Title: POT7 Potassium transporter 7, Arabidopsis thaliana

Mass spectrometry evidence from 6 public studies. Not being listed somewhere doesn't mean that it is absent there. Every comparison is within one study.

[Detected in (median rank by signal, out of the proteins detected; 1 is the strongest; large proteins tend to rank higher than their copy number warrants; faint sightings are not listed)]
root	rank 3200 of 7600 (3 studies, 2900 to 4500)
seed	rank 3500 of 7800 (1 study)

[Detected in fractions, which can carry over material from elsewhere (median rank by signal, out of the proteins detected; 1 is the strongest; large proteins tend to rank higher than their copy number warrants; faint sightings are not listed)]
root, plasma membrane	rank 1400 of 4800 (1 study)

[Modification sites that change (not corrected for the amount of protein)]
S713 phosphorylation (Q9FY75): phosphate vs phosphate-starved [Arabidopsis thaliana suspension cell cultures]: 3.1x lower (n=4)
S721 phosphorylation (Q9FY75): phosphate vs phosphate-starved [Arabidopsis thaliana suspension cell cultures]: 7.1x lower (n=4)